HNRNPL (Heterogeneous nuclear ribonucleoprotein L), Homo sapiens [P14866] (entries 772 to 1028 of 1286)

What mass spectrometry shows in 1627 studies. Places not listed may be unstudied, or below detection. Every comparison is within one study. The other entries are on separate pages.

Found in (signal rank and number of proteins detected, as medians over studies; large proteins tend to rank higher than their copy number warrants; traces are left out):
- hepatocytes — rank 720 of 3500 (7 studies, 570 to 1100)
- middle temporal gyrus — rank 700 of 3200 (1 study)
- iris — rank 650 of 2800 (1 study)
- primary hepatocytes — rank 870 of 4900 (3 studies, 740 to 970)
- monocyte-derived mature dendritic cells (Homo sapiens with Human alphaherpesvirus 2) — rank 770 of 3900 (1 study)
- anus — rank 640 of 2600 (1 study)
- olfactory bulb — rank 700 of 3000 (2 studies, 440 to 960)
- monocyte-derived mature dendritic cells (Homo sapiens with Human alphaherpesvirus 1) — rank 800 of 3900 (1 study)
- gastric tumor tissue — rank 500 of 1500 (1 study)
- visceral adipose tissue — rank 620 of 2300 (3 studies, 470 to 680)
- olfactory neuroepithelial cells — rank 710 of 2900 (1 study)
- SGBS preadipocytes — rank 670 of 2600 (1 study)
- left ventricle — rank 930 of 5000 (5 studies, 530 to 1600)
- aortic valve — rank 820 of 3800 (1 study)
- mammary gland — rank 410 of 950 (1 study)
- gingival crevicular fluid (Homo sapiens with microbial community) — rank 660 of 2500 (1 study)
- gingiva — rank 510 of 1400 (1 study)
- MDA-MB-436 cells — rank 550 of 1600 (1 study)
- fibroblastic foci — rank 610 of 2000 (2 studies, 560 to 660)
- CHME3 cells — rank 840 of 3800 (1 study)
- amnion — rank 630 of 2100 (1 study)
- NCI-H292 cells — rank 620 of 2000 (1 study)
- HMEC-1 cells — rank 810 of 3300 (1 study)
- nasal secretions — rank 520 of 1400 (1 study)
- ACH-3P cells — rank 710 of 2600 (1 study)
- tumor interstitial fluid — rank 520 of 1400 (2 studies, 330 to 710)
- lung alveoli — rank 580 of 1700 (1 study)
- pleura — rank 1100 of 5500 (1 study)
- jejunal mucosa — rank 1100 of 6400 (1 study)
- macrophages — rank 870 of 3600 (2 studies, 760 to 980)
- infrarenal aorta — rank 700 of 2300 (1 study)
- stratum corneum — rank 860 of 3500 (1 study)
- lung microvascular endothelial cells — rank 980 of 4600 (1 study)
- hepatocyte-like cells — rank 840 of 3300 (1 study)
- hTERT-BJ-5ta fibroblasts — rank 720 of 2300 (1 study)
- pancreatic tumor stroma — rank 660 of 1900 (1 study)
- left atrial appendage — rank 710 of 2200 (1 study)
- HCC38 cells — rank 470 of 960 (1 study)
- hippocampus — rank 980 of 4100 (4 studies, 560 to 1900)
- drain fluid — rank 600 of 1500 (1 study)
- gastric tumor stroma — rank 610 of 1500 (1 study)
- leukocytes — rank 470 of 880 (1 study)
- heart — rank 940 of 3500 (4 studies, 460 to 1400)
- mitral valve — rank 870 of 3000 (1 study)
- entorhinal cortex — rank 1100 of 4800 (1 study)
- skull — rank 1100 of 4200 (2 studies, 730 to 1400)
- endometrial stromal cells — rank 580 of 1300 (1 study)
- liver spheroids — rank 1000 of 3700 (2 studies, 840 to 1100)
- podocytes — rank 850 of 2700 (2 studies, 290 to 1400)
- ileal surface epithelium — rank 550 of 1100 (1 study)
- temporal lobe — rank 1000 of 3800 (1 study)
- epiretinal membrane — rank 580 of 1200 (1 study)
- parietal cortex — rank 1000 of 3700 (1 study)
- prefrontal cortex — rank 700 of 1600 (3 studies, 650 to 920)
- perirhinal cortex — rank 1200 of 4900 (1 study)
- amygdala — rank 740 of 1700 (1 study)
- white matter — rank 920 of 2600 (5 studies, 730 to 1300)
- tubulointerstitium — rank 660 of 1300 (1 study)
- colon submucosa/wall — rank 1000 of 3000 (1 study)
- mature scar — rank 700 of 1400 (1 study)
- right atrial appendage — rank 1200 of 3900 (1 study)
- temporal cortex — rank 1300 of 4800 (2 studies, 1200 to 1400)
- HepaRG cells — rank 890 of 2200 (3 studies, 530 to 1300)
- MKN45 cells — rank 940 of 2400 (1 study)
- liver microtissues — rank 690 of 1300 (1 study)
- striatum — rank 560 of 840 (1 study)
- meninges — rank 1000 of 2800 (2 studies, 680 to 1400)
- mature monocyte-derived dendritic cells — rank 1200 of 3800 (1 study)
- adipocytes — rank 1200 of 3700 (2 studies, 460 to 2000)
- ocular surface — rank 800 of 1600 (1 study)
- mature monocyte-derived dendritic cells (Homo sapiens with human herpesvirus 1) — rank 1200 of 3800 (1 study)
- occipital cortex — rank 1200 of 3800 (1 study)
- heart left ventricle — rank 1100 of 3100 (5 studies, 760 to 1700)
- intestine — rank 980 of 2400 (2 studies, 620 to 1300)
- gingival crevicular fluid — rank 610 of 880 (1 study)
- Hs68 cells — rank 700 of 1200 (1 study)
- skeletal muscle fibers — rank 1000 of 2400 (4 studies, 680 to 1400)
- intervertebral disc (Homo sapiens with Mycobacterium tuberculosis) — rank 770 of 1400 (1 study)
- carotid artery — rank 960 of 2200 (1 study)
- intervertebral disc — rank 780 of 1400 (1 study)
- follicular fluid — rank 680 of 980 (1 study)
- mature monocyte-derived dendritic cells (Homo sapiens with human herpesvirus 2) — rank 1400 of 3800 (1 study)
- saliva — rank 760 of 1200 (1 study)
- duodenum — rank 880 of 1500 (1 study)
- sputum — rank 1100 of 2200 (2 studies, 830 to 1300)
- germinal vesicle oocytes — rank 1800 of 6000 (1 study)
- HFE145 cells — rank 1100 of 2400 (1 study)
- mural thrombus — rank 990 of 1700 (1 study)
- dermis — rank 1200 of 2500 (2 studies, 960 to 1400)
- carotid atherosclerotic plaque — rank 1300 of 3000 (2 studies, 680 to 2000)
- substantia nigra — rank 1800 of 5000 (2 studies, 1700 to 1800)
- BJ-5ta cells — rank 2000 of 6400 (1 study)
- NUGC-4 cells — rank 1200 of 2300 (1 study)
- trigeminal ganglion — rank 1200 of 2300 (1 study)
- tear fluid — rank 1300 of 2700 (4 studies, 930 to 1700)
- medulla oblongata — rank 1400 of 2900 (1 study)
- skeletal muscle — rank 1300 of 2400 (13 studies, middle half 1100 to 1600)
- bronchoalveolar lavage fluid — rank 1200 of 2000 (3 studies, 910 to 1200)
- seminal vesicle — rank 1100 of 1800 (1 study)
- CA1 region of hippocampus — rank 2000 of 5300 (1 study)
- HFF cells infected with parasites (Toxoplasma gondii with Homo sapiens) — rank 1800 of 4000 (1 study)
- soleus muscle — rank 2000 of 4700 (2 studies, 1200 to 2800)
- type 1 skeletal muscle fibers — rank 1300 of 1900 (1 study)
- myocardium — rank 1600 of 2800 (1 study)
- brainstem — rank 2000 of 4000 (1 study)
- blood — rank 2200 of 3400 (1 study)
- sperm — rank 2800 of 5000 (4 studies, 1700 to 3400)
- 2-cell embryo — rank 3400 of 6100 (1 study)

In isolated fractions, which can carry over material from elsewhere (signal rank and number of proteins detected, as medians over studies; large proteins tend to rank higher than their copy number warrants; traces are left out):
- HAP1 cells, nucleus — rank 12 of 2400 (1 study)
- KBM-7 cells, chromatin — rank 17 of 3200 (1 study)
- pancreatic cancer cell lines, nucleus — rank 18 of 2800 (1 study)
- Jurkat cells, nucleus — rank 15 of 1900 (1 study)
- REH cells, nucleus — rank 17 of 1400 (1 study)
- HEK293F cells, nucleus — rank 35 of 5100 (1 study)
- HEK293 cells, chromatin — rank 35 of 4500 (1 study)
- U2OS cells, chromatin — rank 32 of 3600 (2 studies, 31 to 34)
- fibroblasts, nucleus (Homo sapiens with Murine respirovirus) — rank 51 of 6600 (1 study)
- RPE1 cells, chromatin — rank 43 of 4600 (1 study)
- fibroblasts, nucleus — rank 54 of 6600 (1 study)
- rhabdomyosarcoma cells, membranes — rank 45 of 4500 (1 study)
- RPE1 cells, DNA-protein cross-links — rank 32 of 2200 (1 study)
- kidney organoids, extracellular matrix — rank 47 of 3500 (1 study)
- foreskin fibroblasts, nucleus — rank 56 of 4500 (1 study)
- HEK293 cells, nucleoplasm — rank 52 of 3700 (2 studies, 29 to 76)
- KU812 cells, RNA-binding proteome — rank 34 of 1400 (1 study)
- HEK293 cells, nucleus — rank 32 of 1200 (1 study)
- HEK293T cells, FUS droplets — rank 46 of 2400 (1 study)
- kidney organoids, cellular fraction — rank 62 of 4100 (1 study)
- U2OS cells, nucleus — rank 47 of 2300 (2 studies, 25 to 69)
- A549 cells, nucleus — rank 39 of 1500 (1 study)
- MDA-MB-231 cells, nucleus — rank 77 of 4600 (1 study)
- MDS-L cells, nucleus — rank 57 of 2400 (1 study)
- SU-DHL-5 cells, chromatin — rank 68 of 3400 (1 study)
- naive pluripotent stem cells, chromatin — rank 93 of 5600 (1 study)
- iPSC-derived cortical neurons, insoluble fraction — rank 73 of 3200 (1 study)
- OE21 cells, culture medium — rank 48 of 1200 (1 study)
- HEK293 cells, Sarkosyl-soluble fraction — rank 80 of 3300 (1 study)
- NGP cells, plasma membrane — rank 110 of 5500 (1 study)
- HCT116 cells, nucleus — rank 94 of 3100 (4 studies, 8 to 140)
- PNT2 cells, membranes — rank 94 of 3000 (1 study)
- U2OS cells, microtubule-enriched residue — rank 92 of 2800 (1 study)
- retina, lysis buffer extract — rank 120 of 4400 (1 study)
- MIA PaCa-2 cells, membranes — rank 88 of 2300 (1 study)
- glioblastoma cells, mitochondria-associated membranes — rank 170 of 7500 (1 study)
- U2OS cells, SDS-insoluble fraction — rank 62 of 1000 (1 study)
- KG-1a cells, SMA-resistant membranes — rank 100 of 2700 (1 study)
- coronary artery endothelial cells, nucleus — rank 67 of 1200 (1 study)
- PANC-1 cells, culture medium — rank 110 of 2800 (1 study)
- engineered vascular tissue, ECM-enriched extract (guanidine) — rank 180 of 7800 (1 study)
- BEAS-2B cells, nucleus — rank 130 of 3600 (1 study)
- A549 cells, cytosol — rank 35 of 240 (1 study)
- H1299 cells, nuclear inclusions — rank 130 of 3300 (1 study)
- SK-BR-3 cells, membranes — rank 110 of 2500 (1 study)
- NCCIT cells, membranes — rank 130 of 3400 (1 study)
- HEK293 cells, exported nanoparticle-condensate complexes — rank 120 of 2500 (1 study)
- Huh7 cells, nucleus — rank 150 of 4200 (1 study)
- HD-MB03 cells, nucleus — rank 110 of 2200 (1 study)
- IMR-90 cells, insoluble fraction — rank 210 of 7300 (1 study)
- virions (Zaire ebolavirus with Homo sapiens) — rank 140 of 3300 (1 study)
- A549 cells, cytosol (Homo sapiens with Influenza A virus) — rank 39 of 240 (1 study)
- breast cancer bone metastatic cells, Dact1 condensates — rank 83 of 1100 (1 study)
- fetal cortex cerebroids, cellular CHAPS-soluble fraction — rank 130 of 2700 (1 study)
- NCI-H358 cells in decellularized lung scaffold, extracellular matrix extract (Homo sapiens with Rattus norvegicus) — rank 140 of 3000 (1 study)
- endothelial cells, soluble fraction — rank 61 of 530 (1 study)
- fetal cortex cerebroids, soluble ECM fraction — rank 140 of 2800 (1 study)
- pancreatic cancer cell lines, cell surface — rank 170 of 3600 (1 study)
- 1411H cells, culture medium — rank 89 of 990 (1 study)
- MHCCLM3 cells, extracellular vesicles — rank 120 of 1500 (1 study)
- BLaER1 cells, chromatin — rank 240 of 4800 (1 study)
- HCT116 cells, cytoplasm — rank 200 of 3200 (1 study)
- MHCC97L cells, extracellular vesicles — rank 140 of 1500 (1 study)
- HEK293 cells, culture medium — rank 190 of 2500 (1 study)
- MIHA cells, extracellular vesicles — rank 160 of 1800 (1 study)
- RS4;11 cells, cell surface — rank 200 of 2600 (1 study)
- MCF7 cells, nucleus — rank 120 of 980 (1 study)
- HNSCC cell lines, culture medium — rank 220 of 3000 (1 study)
- K562 cells, NP-40-soluble fraction — rank 300 of 5400 (1 study)
- 16HBE14o- cells, microvesicles — rank 260 of 3800 (1 study)
- retina, RIPA buffer extract — rank 280 of 4600 (1 study)
- MEG-01 cells, secretome — rank 210 of 2300 (1 study)
- NCI-H358 tumoroids, extracellular matrix extract — rank 220 of 2500 (1 study)
- keratinocytes, integrin adhesion complexes — rank 170 of 1500 (1 study)
- HCT116 cells, culture medium — rank 220 of 2400 (2 studies, 140 to 300)
- apoptotic bodies, extracellular vesicles — rank 210 of 2200 (1 study)
- NLF cells, plasma membrane — rank 300 of 4300 (1 study)
- brain microvascular endothelial cells, extracellular vesicles — rank 240 of 2900 (1 study)
- LoVo cells, extracellular vesicles — rank 200 of 2000 (1 study)
- HCT116 cells, mitochondria — rank 240 of 2700 (1 study)
- HL-60 cells, nucleus — rank 190 of 1600 (2 studies, 100 to 270)
- Huh7 cells, polysomes (Homo sapiens with Poliovirus) — rank 150 of 990 (1 study)
- MIA PaCa-2 cells, culture medium — rank 240 of 2600 (2 studies, 200 to 280)
- Expi293F cells, extracellular vesicles — rank 250 of 2900 (1 study)
- iPSC-derived motor neurons, synaptosomes — rank 280 of 3300 (1 study)
- HCT116 cells, membranes — rank 270 of 3100 (2 studies, 240 to 290)
- cerebral cortex, sarkosyl-insoluble fraction — rank 210 of 1800 (1 study)
- HEK293F cells, sucrose cushion pellet — rank 220 of 2000 (1 study)
- pancreatic cancer stem cells, culture medium — rank 180 of 1400 (1 study)
- COLO 205 cells, extracellular vesicles — rank 230 of 2100 (1 study)
- A549 cells, culture medium — rank 270 of 2900 (2 studies, 200 to 340)
- cerebral cortex, microvessels — rank 390 of 6100 (1 study)
- HCC4018 cells, culture medium — rank 200 of 1500 (1 study)
- colorectal cancer cell lines, culture medium — rank 330 of 4100 (1 study)
- MOLM-13 cells, mitochondria — rank 240 of 2100 (1 study)
- lung cancer cell lines, culture medium — rank 350 of 4100 (1 study)
- HEK293T cells, microsomes — rank 430 of 6400 (1 study)
- pancreatic cancer cells, culture medium — rank 200 of 1300 (1 study)
- MDA-MB-231 cells, culture medium — rank 300 of 2800 (2 studies, 270 to 320)
- pancreatic cancer cell lines, culture medium — rank 300 of 2900 (2 studies, 280 to 330)
- BxPC-3 cells, culture medium — rank 280 of 2600 (1 study)
- REH cells, cell surface — rank 270 of 2300 (1 study)
- K562 cells, lysosomal insoluble fraction — rank 340 of 3600 (1 study)
- L363 cells, cell surface — rank 310 of 3000 (1 study)
- SH-SY5Y cells, plasma membrane — rank 390 of 4600 (1 study)
- MDA-MB-468 cells, culture medium — rank 280 of 2400 (1 study)
- Jurkat cells, SMA-resistant membranes — rank 220 of 1500 (1 study)
- THP-1 macrophages, culture medium — rank 190 of 1100 (2 studies, 110 to 280)
- H69AR cells, membranes — rank 170 of 830 (1 study)
- Caco-2 cells, culture medium — rank 270 of 2100 (2 studies, 240 to 300)
- Huh7 cells, polysomes (Homo sapiens with Zika virus) — rank 180 of 960 (1 study)
- Huh7 cells, polysomes — rank 190 of 990 (1 study)
- LS1034 cells, culture medium — rank 450 of 5700 (1 study)
- HUVEC, culture medium — rank 330 of 3100 (1 study)
- LN-18 cells, culture medium — rank 140 of 510 (1 study)
- cancer-associated fibroblasts, culture medium — rank 380 of 4100 (1 study)
- AC16 cells, extracellular vesicles — rank 270 of 2000 (1 study)
- Huh7 cells, polysomes (Homo sapiens with Dengue virus) — rank 180 of 880 (1 study)
- engineered vascular tissue, soluble extract — rank 550 of 8100 (1 study)
- COLO 205 cells, culture medium — rank 300 of 2200 (1 study)
- trophectoderm stem cells, nanovesicles — rank 290 of 2100 (1 study)
- retina, extracellular vesicles — rank 230 of 1300 (1 study)
- LoVo cells, culture medium — rank 290 of 2100 (1 study)
- U937 cells, culture medium — rank 290 of 2100 (1 study)
- pancreatic ductal adenocarcinoma cells, secretome — rank 360 of 3100 (1 study)
- HBEC34-KT cells, culture medium — rank 460 of 5000 (1 study)
- H1703 cells, culture medium — rank 210 of 1100 (1 study)
- fibroblasts, mitochondria — rank 310 of 2300 (1 study)
- RKO cells, culture medium — rank 300 of 2200 (1 study)
- primary NK cells, extracellular vesicles — rank 270 of 1700 (1 study)
- angular gyrus, sarkosyl-insoluble fraction — rank 570 of 7500 (1 study)
- fetal cortex cerebroids, insoluble extracellular matrix fraction — rank 330 of 2500 (1 study)
- SW480 cells, extracellular vesicles — rank 300 of 2000 (1 study)
- Jurkat cells, extracellular vesicles — rank 440 of 4100 (2 studies, 270 to 600)
- MDA-MB-231 cells, extracellular vesicles — rank 310 of 2000 (1 study)
- BV-173 cells, cell surface — rank 350 of 2500 (1 study)
- aorta, heparin cation exchange peak — rank 300 of 1900 (1 study)
- fibroblasts, organelles — rank 570 of 6700 (1 study)
- breast cancer cell lines, culture medium — rank 270 of 1500 (1 study)
- SW480 cells, culture medium — rank 430 of 3700 (2 studies, 260 to 600)
- tumoroids, culture medium — rank 200 of 760 (1 study)
- SUP-B15 cells, cell surface — rank 350 of 2300 (1 study)
- HT-29 cells, culture medium — rank 340 of 2200 (1 study)
- HCT116 cells, extracellular vesicles — rank 320 of 1800 (1 study)
- SUIT-2 cells, culture medium — rank 330 of 1900 (1 study)
- brain microvascular endothelial cells, culture medium — rank 310 of 1700 (1 study)
- HT-29 cells, extracellular vesicles — rank 370 of 2300 (1 study)
- neutrophils, cytosol — rank 300 of 1500 (1 study)
- brain, sarkosyl-insoluble fraction — rank 390 of 2500 (1 study)